Arpin (Arpin), Rattus norvegicus

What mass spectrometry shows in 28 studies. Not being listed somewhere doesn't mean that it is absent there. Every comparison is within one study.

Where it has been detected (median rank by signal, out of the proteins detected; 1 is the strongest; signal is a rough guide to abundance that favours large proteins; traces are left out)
- spinal cord	#970 of 6700 (2 studies, 490 to 1400)
- NR8383 cells	#1500 of 6000 (1 study)
- cerebellar white matter	#1400 of 4900 (1 study)
- kidney	#2100 of 7300 (3 studies, 2100 to 2200)
- cultured neuronal cells	#2000 of 6300 (1 study)
- glomerulus	#2000 of 6200 (1 study)
- cardiomyocytes	#1700 of 4000 (1 study)
- cerebellum molecular layer	#1900 of 5100 (1 study)
- INS-1E cells	#2700 of 10000 (1 study)
- kidney tubules	#2200 of 5900 (1 study)
- submandibular gland	#2000 of 4700 (1 study)
- liver	#2200 of 5900 (2 studies, 2000 to 2500)
- lung	#2800 of 7600 (2 studies, 1300 to 4300)
- frontal cortex	#2300 of 4800 (1 study)
- PC12 cells	#2200 of 3900 (1 study)
- hippocampus	#3200 of 8000 (3 studies, 2500 to 3300)
- heart	#3000 of 6400 (3 studies, 2500 to 4100)
- neurointermediate lobe of pituitary	#3100 of 7000 (1 study)
- bone marrow mesenchymal stromal cells	#3200 of 7300 (1 study)
- atrial cardiomyocytes	#2800 of 4400 (1 study)
- trigeminal ganglion	#3000 of 4800 (1 study)
- INS-1 cells	#3300 of 5000 (1 study)
- left ventricle	#3500 of 5400 (1 study)
- primitive heart tube	#4100 of 7100 (1 study)
- heart primordium	#4500 of 7200 (1 study)
- right atrium	#4000 of 5700 (1 study)

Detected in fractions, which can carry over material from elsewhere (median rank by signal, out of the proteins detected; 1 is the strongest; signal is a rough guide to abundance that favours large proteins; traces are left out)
- INS-1E cells, cytoplasm	#1300 of 6800 (1 study)

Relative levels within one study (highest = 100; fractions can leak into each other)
- lung 100, kidney 56, testis 17
- fractions of INS-1E cells: cytoplasm 100, whole 38, nucleus 3, membranes 1

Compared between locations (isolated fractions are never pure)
- cytoplasm vs total lysate [Rattus norvegicus INS-1E cells]: 2.1x higher (n=3)
- membrane fraction vs total lysate [Rattus norvegicus INS-1E cells]: 54x lower (n=3)
- nucleus vs total lysate [Rattus norvegicus INS-1E cells]: 11x lower (n=3)
- lung vs kidney [Rattus norvegicus]: 1.7x higher (n=4)
- testis vs kidney [Rattus norvegicus]: 3.2x lower (n=4)